Arabidopsis thaliana At2g27890 – At2g27890 [Q8RXC2]

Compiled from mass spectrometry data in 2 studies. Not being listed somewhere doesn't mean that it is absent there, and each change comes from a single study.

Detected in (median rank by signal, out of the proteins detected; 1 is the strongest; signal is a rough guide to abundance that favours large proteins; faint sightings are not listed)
  seed [#4200 of 7800 (1 study)]

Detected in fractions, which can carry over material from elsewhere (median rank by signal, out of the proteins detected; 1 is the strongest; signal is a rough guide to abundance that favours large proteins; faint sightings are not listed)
  seed, polysomes [#1500 of 5300 (1 study)]
  seed, monosomes [#1700 of 6300 (1 study)]